## LOC_Os12g08170, Dihydrolipoamide acetyltransferase component of pyruvate dehydrogenase complex in Oryza sativa

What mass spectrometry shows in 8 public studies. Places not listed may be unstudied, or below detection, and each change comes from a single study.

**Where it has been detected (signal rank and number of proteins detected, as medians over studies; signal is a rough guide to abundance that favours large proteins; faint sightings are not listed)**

• shoot — rank 790 of 4300 (1 study)
• shoot (Oryza sativa with Rhizoctonia solani) — rank 880 of 4300 (1 study)
• anther — rank 570 of 1700 (1 study)
• leaf — rank 1100 of 4500 (4 studies, 550 to 4300)
• leaf (Oryza sativa with Magnaporthe oryzae) — rank 1100 of 2300 (1 study)
• seedling — rank 1500 of 4200 (1 study)

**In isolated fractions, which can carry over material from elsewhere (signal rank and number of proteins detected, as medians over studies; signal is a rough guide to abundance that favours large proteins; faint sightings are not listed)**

• leaf sheath, plasma membrane — rank 44 of 1900 (1 study)
• leaf, plasma membrane — rank 67 of 2000 (1 study)
• etiolated seedling, plasma membrane — rank 190 of 1500 (1 study)